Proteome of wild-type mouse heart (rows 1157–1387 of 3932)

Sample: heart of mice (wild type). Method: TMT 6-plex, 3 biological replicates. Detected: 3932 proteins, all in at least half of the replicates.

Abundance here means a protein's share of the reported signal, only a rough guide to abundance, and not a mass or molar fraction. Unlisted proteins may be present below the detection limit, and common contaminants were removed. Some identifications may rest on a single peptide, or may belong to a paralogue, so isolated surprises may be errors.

ATP-dependent Clp protease proteolytic subunit, mitochondrial (Clpp): 160 ppm; High mobility group protein B3 (Hmgb3): 160 ppm; 28 kDa heat- and acid-stable phosphoprotein (Pdap1): 160 ppm; CCA tRNA nucleotidyltransferase 1, mitochondrial (Trnt1): 160 ppm; Cold shock domain-containing protein E1 (Csde1): 160 ppm; Lamin-B2 (Lmnb2): 160 ppm; Succinate dehydrogenase cytochrome b560 subunit, mitochondrial (Sdhc): 160 ppm; Phosphoribosyl pyrophosphate synthetase 1-like 3 (Prps1l3): 160 ppm; Vesicle-trafficking protein SEC22b (Sec22b): 160 ppm.
Heat shock 70 kDa protein 12B (Hspa12b): 160 ppm; Mitogen-activated protein kinase 14 (Mapk14): 160 ppm; Transcription elongation factor A protein 1 (Tcea1): 160 ppm; Serine hydrolase-like protein (Serhl): 160 ppm; Leucyl-cystinyl aminopeptidase (Lnpep): 160 ppm; Serine/threonine-protein phosphatase 5 (Ppp5c): 150 ppm; Protein PALS2 (Pals2): 150 ppm; Vesicle-fusing ATPase (Nsf): 150 ppm; Solute carrier family 2, facilitated glucose transporter member 4 (Slc2a4): 150 ppm.
Endoplasmic reticulum resident protein 44 (Erp44): 150 ppm; Guanine nucleotide-binding protein G(s) subunit alpha isoforms XLas (Gnas): 150 ppm; Enoyl-CoA hydratase domain-containing protein 2, mitochondrial (Echdc2): 150 ppm; Dihydroorotate dehydrogenase (quinone), mitochondrial (Dhodh): 150 ppm; Dolichyl-diphosphooligosaccharide--protein glycosyltransferase 48 kDa subunit (Ddost): 150 ppm; Mitochondrial chaperone BCS1 (Bcs1l): 150 ppm; ATP synthase F(1) complex subunit alpha, mitochondrial (Atp5f1a): 150 ppm; Translation initiation factor IF-2, mitochondrial (Mtif2): 150 ppm; Cytochrome c oxidase subunit 7A2, mitochondrial (Cox7a2): 150 ppm.
Sarcolemmal membrane-associated protein (Slmap): 150 ppm; Nuclear protein localization protein 4 homolog (Nploc4): 150 ppm; Endophilin-B1 (Sh3glb1): 150 ppm; L-threonine aldolase (Tha1): 150 ppm; Perilipin-2 (Plin2): 150 ppm; Ig mu chain C region (Ighm): 150 ppm; Ras-related protein Rab-6A (Rab6a): 150 ppm; Guanine nucleotide-binding protein G(I)/G(S)/G(T) subunit beta-1 (Gnb1): 150 ppm; NADH-cytochrome b5 reductase (Cyb5r3): 150 ppm.
Protein ERGIC-53 (Lman1): 150 ppm; Heterogeneous nuclear ribonucleoprotein F (Hnrnpf): 150 ppm; Peroxisomal coenzyme A diphosphatase NUDT7 (Nudt7): 150 ppm; Eukaryotic translation initiation factor 4B (Eif4b): 150 ppm; Trimethyllysine dioxygenase, mitochondrial (Tmlhe): 150 ppm; MAP7 domain-containing protein 1 (Map7d1): 150 ppm; NHL repeat-containing protein 2 (Nhlrc2): 150 ppm; S-adenosylhomocysteine hydrolase-like protein 1 (Ahcyl1): 150 ppm; Complex III assembly factor LYRM7 (Lyrm7): 150 ppm.
UPF0598 protein C8orf82 homolog (Q8VE95): 150 ppm; Transport and Golgi organization 2 homolog (Tango2): 150 ppm; COP9 signalosome complex subunit 3 (Cops3): 150 ppm; Sorcin (Sri): 150 ppm; Mitochondrial import receptor subunit TOM40 homolog (Tomm40): 150 ppm; Ribosome-releasing factor 2, mitochondrial (Gfm2): 150 ppm; RNA-binding protein Musashi homolog 2 (Msi2): 150 ppm; FAST kinase domain-containing protein 4 (Tbrg4): 150 ppm; Small COPII coat GTPase SAR1B (Sar1b): 150 ppm.
Inositol monophosphatase 2 (Impa2): 150 ppm; Large ribosomal subunit protein mL65 (Mrps30): 150 ppm; Alpha-1-antitrypsin 1-2 (Serpina1b): 150 ppm; Glutaredoxin-1 (Glrx): 140 ppm; Protein SGT1 homolog (Sugt1): 140 ppm; Catenin delta-1 (Ctnnd1): 140 ppm; Xaa-Arg dipeptidase (Pm20d2): 140 ppm; Proteasome subunit beta type-5 (Psmb5): 140 ppm; Large ribosomal subunit protein mL41 (Mrpl41): 140 ppm.
Small ribosomal subunit protein mS27 (Mrps27): 140 ppm; 26S proteasome non-ATPase regulatory subunit 6 (Psmd6): 140 ppm; Iron-sulfur cluster assembly enzyme ISCU (Iscu): 140 ppm; Cysteine and histidine-rich domain-containing protein 1 (Chordc1): 140 ppm; Acyl-protein thioesterase 2 (Lypla2): 140 ppm; Inhibitor of carbonic anhydrase (Inhca): 140 ppm; Inositol monophosphatase 1 (Impa1): 140 ppm; Mitochondrial import inner membrane translocase subunit Tim13 (Timm13): 140 ppm; ATP synthase subunit s, mitochondrial (Dmac2l): 140 ppm.
Phytanoyl-CoA dioxygenase, peroxisomal (Phyh): 140 ppm; CLIP-associating protein 1 (Clasp1): 140 ppm; Kynurenine--oxoglutarate transaminase 1 (Kyat1): 140 ppm; Glutathione S-transferase Mu 7 (Gstm7): 140 ppm; ATP-dependent 6-phosphofructokinase (Pfkp): 140 ppm; Hydroxyacid-oxoacid transhydrogenase, mitochondrial (Adhfe1): 140 ppm; C-terminal-binding protein 1 (Ctbp1): 140 ppm; NLR family member X1 (Nlrx1): 140 ppm; Neutral alpha-glucosidase AB (Ganab): 140 ppm.
Cytochrome c oxidase subunit 6A2, mitochondrial (Cox6a2): 140 ppm; FUN14 domain-containing protein 2 (Fundc2): 140 ppm; Perilipin-5 (Plin5): 140 ppm; Charged multivesicular body protein 4b (Chmp4b): 140 ppm; Tubulin polymerization-promoting protein family member 3 (Tppp3): 140 ppm; GTPase IMAP family member 4 (Gimap4): 140 ppm; E3 ubiquitin-protein ligase UBR4 (Ubr4): 140 ppm; Heat shock 70 kDa protein 1B (Hspa1b): 140 ppm; Microfibril-associated glycoprotein 4 (Mfap4): 140 ppm.
Porphobilinogen deaminase (Hmbs): 140 ppm; Large ribosomal subunit protein eL36 (Rpl36): 140 ppm; Large ribosomal subunit protein eL18 (Rpl18): 140 ppm; Poly [ADP-ribose] polymerase (Parp1): 140 ppm; ADP-ribosylation factor 3 (Arf3): 140 ppm; Spectrin beta chain, non-erythrocytic 1 (Sptbn1): 140 ppm; Coatomer subunit beta (Copb1): 140 ppm; Ubiquitin carboxyl-terminal hydrolase 9X (Usp9x): 140 ppm; Ras GTPase-activating protein-binding protein 1 (G3bp1): 140 ppm.
Glutathione S-transferase A3 (Gsta3): 140 ppm; Calcium/calmodulin-dependent protein kinase type II subunit gamma (Camk2g): 140 ppm; Mitochondrial fission regulator 1-like (Mtfr1l): 140 ppm; GMP synthase [glutamine-hydrolyzing] (Gmps): 140 ppm; Serine/threonine-protein phosphatase 2A 55 kDa regulatory subunit B alpha isoform (Ppp2r2a): 140 ppm; SRA stem-loop-interacting RNA-binding protein, mitochondrial (Slirp): 140 ppm; Phospholysine phosphohistidine inorganic pyrophosphate phosphatase (Lhpp): 140 ppm; Peroxisomal bifunctional enzyme (Ehhadh): 140 ppm; Large ribosomal subunit protein eL42 (Rpl36a): 140 ppm.
ATP-binding cassette sub-family C member 9 (Abcc9): 130 ppm; Translation factor Guf1, mitochondrial (Guf1): 130 ppm; Tight junction protein 1 (Tjp1): 130 ppm; Nuclear transport factor 2 (Nutf2): 130 ppm; Phosphomannomutase 2 (Pmm2): 130 ppm; Thioredoxin-related transmembrane protein 2 (Tmx2): 130 ppm; Dynactin subunit 3 (Dctn3): 130 ppm; Hypoxia up-regulated protein 1 (Hyou1): 130 ppm; Ubiquitin-conjugating enzyme E2 K (Ube2k): 130 ppm.
Mitochondrial glutamate carrier 1 (Slc25a22): 130 ppm; Mitochondrial import inner membrane translocase subunit Tim8 A (Timm8a1): 130 ppm; Ankyrin repeat domain-containing protein 1 (Ankrd1): 130 ppm; Mitochondrial import inner membrane translocase subunit TIM16 (Pam16): 130 ppm; Coiled-coil domain-containing protein 90B, mitochondrial (Ccdc90b): 130 ppm; Transcription factor BTF3 (Btf3): 130 ppm; Laminin subunit alpha-5 (Lama5): 130 ppm; Signal recognition particle 14 kDa protein (Srp14): 130 ppm; Proteasome subunit beta type-2 (Psmb2): 130 ppm.
Coronin-6 (Coro6): 130 ppm; Utrophin (Utrn): 130 ppm; Annexin A4 (Anxa4): 130 ppm; Calcyclin-binding protein (Cacybp): 130 ppm; Agrin (Agrn): 130 ppm; Ras-related protein Rab-21 (Rab21): 130 ppm; Cysteine and glycine-rich protein 1 (Csrp1): 130 ppm; Tryptophan--tRNA ligase, cytoplasmic (Wars1): 130 ppm; Inositol hexakisphosphate and diphosphoinositol-pentakisphosphate kinase 2 (Ppip5k2): 130 ppm.
Complement component C8 alpha chain (C8a): 130 ppm; Eukaryotic translation initiation factor 3 subunit J-B (Eif3j2): 130 ppm; NADH-ubiquinone oxidoreductase chain 1 (Mtnd1): 130 ppm; Poly(rC)-binding protein 2 (Pcbp2): 130 ppm; Actin-related protein 2/3 complex subunit 5 (Arpc5): 130 ppm; Large ribosomal subunit protein uL24m (Mrpl24): 130 ppm; Serine protease HTRA2, mitochondrial (Htra2): 130 ppm; Large ribosomal subunit protein bL20m (Mrpl20): 130 ppm; Ubiquitin thioesterase OTUB1 (Otub1): 130 ppm.
Mitochondrial intermediate peptidase (Mipep): 130 ppm; G-rich sequence factor 1 (Grsf1): 130 ppm; Methionine aminopeptidase 1 (Metap1): 130 ppm; Large ribosomal subunit protein mL53 (Mrpl53): 130 ppm; Ubiquitin carboxyl-terminal hydrolase 15 (Usp15): 130 ppm; 14-3-3 protein theta (Ywhaq): 130 ppm; Nucleoprotein TPR (Tpr): 130 ppm; Trafficking kinesin-binding protein 1 (Trak1): 130 ppm; E3 ubiquitin-protein ligase RNF114 (Rnf114): 130 ppm.
Cytochrome b5 type B (Cyb5b): 130 ppm; 1,5-anhydro-D-fructose reductase (Akr1e2): 130 ppm; Guanine nucleotide-binding protein G(I)/G(S)/G(O) subunit gamma-5 (Gng5): 130 ppm; Nuclear migration protein nudC (Nudc): 130 ppm; Tyrosine--tRNA ligase, mitochondrial (Yars2): 130 ppm; Kinesin-like protein KIF1C (Kif1c): 130 ppm; 28S ribosomal protein S10, mitochondrial (Mrps10): 130 ppm; Ubiquitin-like protein NEDD8 (Nedd8): 120 ppm; Small glutamine-rich tetratricopeptide repeat-containing protein alpha (Sgta): 120 ppm.
Ubiquitin-protein ligase E3A (Ube3a): 120 ppm; Metalloendopeptidase OMA1, mitochondrial (Oma1): 120 ppm; Small ribosomal subunit protein mS31 (Mrps31): 120 ppm; Glutamyl-tRNA(Gln) amidotransferase subunit A, mitochondrial (Qrsl1): 120 ppm; Sodium/potassium-transporting ATPase subunit beta-3 (Atp1b3): 120 ppm; Splicing factor U2AF 65 kDa subunit (U2af2): 120 ppm; Immunoglobulin heavy constant alpha (Igha): 120 ppm; V-type proton ATPase subunit B, brain isoform (Atp6v1b2): 120 ppm; TBC1 domain family member 4 (Tbc1d4): 120 ppm.
ATP-binding cassette sub-family F member 1 (Abcf1): 120 ppm; Sarcoplasmic/endoplasmic reticulum calcium ATPase 2 (Atp2a2): 120 ppm; Armadillo repeat-containing protein 1 (Armc1): 120 ppm; Large ribosomal subunit protein uL10m (Mrpl10): 120 ppm; Large ribosomal subunit protein uL29m (Mrpl47): 120 ppm; Inter alpha-trypsin inhibitor, heavy chain 4 (Itih4): 120 ppm; Ras-related protein Rab-8A (Rab8a): 120 ppm; Mitochondrial coenzyme A diphosphatase NUDT8 (Nudt8): 120 ppm; Eukaryotic translation initiation factor 3 subunit I (Eif3i): 120 ppm.
Dual specificity mitogen-activated protein kinase kinase 4 (Map2k4): 120 ppm; Epidermal growth factor receptor (Egfr): 120 ppm; COP9 signalosome complex subunit 7a (Cops7a): 120 ppm; Lysosome membrane protein 2 (Scarb2): 120 ppm; Tropomyosin alpha-3 chain (Tpm3): 120 ppm; 4'-phosphopantetheine phosphatase (Pank4): 120 ppm; Peroxisomal biogenesis factor 19 (Pex19): 120 ppm; Protein phosphatase 1A (Ppm1a): 120 ppm; Large ribosomal subunit protein uL16m (Mrpl16): 120 ppm.
Aquaporin-1 (Aqp1): 120 ppm; Serine/threonine-protein kinase Nek7 (Nek7): 120 ppm; CCHC-type zinc finger nucleic acid binding protein (Cnbp): 120 ppm; B-cell receptor-associated protein 31 (Bcap31): 120 ppm; Single-stranded DNA binding protein 1 (Ssbp1): 120 ppm; Prefoldin subunit 5 (Pfdn5): 120 ppm; Anamorsin (Ciapin1): 120 ppm; Monoglyceride lipase (Mgll): 120 ppm; Protein 1700021F05Rik (1700021F05Rik): 120 ppm.
Eukaryotic translation initiation factor 2 subunit 2 (Eif2s2): 120 ppm; Frataxin, mitochondrial (Fxn): 120 ppm; Apolipoprotein A-II (Apoa2): 120 ppm; Cytoplasmic dynein 1 intermediate chain 2 (Dync1i2): 120 ppm; Trimeric intracellular cation channel type A (Tmem38a): 120 ppm; Ras-related protein Rab-18 (Rab18): 120 ppm; Haloacid dehalogenase-like hydrolase domain-containing 5 (Hdhd5): 120 ppm; Immunoglobulin kappa constant (Igkc): 120 ppm; Splicing factor 3B subunit 3 (Sf3b3): 120 ppm.
EF-hand domain-containing protein D2 (Efhd2): 120 ppm; Cytoplasmic dynein 1 light intermediate chain 2 (Dync1li2): 120 ppm; Beta-parvin (Parvb): 120 ppm; Target of Myb1 membrane trafficking protein (Tom1): 120 ppm; Cytosolic purine 5'-nucleotidase (Nt5c2): 120 ppm; Small ribosomal subunit protein uS15m (Mrps15): 120 ppm; Iron-sulfur cluster co-chaperone protein HscB, mitochondrial (Hscb): 120 ppm; Coiled-coil domain-containing protein 127 (Ccdc127): 120 ppm; Ubiquitin-fold modifier-conjugating enzyme 1 (Ufc1): 120 ppm.
Thiosulfate sulfurtransferase/rhodanese-like domain-containing protein 3 (Tstd3): 120 ppm; Methionine-R-sulfoxide reductase B3, mitochondrial (Msrb3): 120 ppm; Stomatin-like protein 2, mitochondrial (Stoml2): 120 ppm; Mitochondrial antiviral-signaling protein (Mavs): 120 ppm; Ethylmalonyl-CoA decarboxylase (Echdc1): 120 ppm; Microtubule-associated protein RP/EB family member 1 (Mapre1): 120 ppm; Proteasome activator complex subunit 2 (Psme2): 120 ppm; Chloride intracellular channel protein 1 (Clic1): 120 ppm; Alpha-2-macroglobulin receptor-associated protein (Lrpap1): 120 ppm.
Inositol polyphosphate-5-phosphatase A (Inpp5a): 120 ppm; Tumor protein D52 (Tpd52): 120 ppm; Calcium-independent phospholipase A2-gamma (Pnpla8): 120 ppm; Ubiquitin carboxyl-terminal hydrolase isozyme L1 (Uchl1): 110 ppm; Eukaryotic translation initiation factor 4H (Eif4h): 110 ppm; Small ribosomal subunit protein uS10 (Rps20): 110 ppm.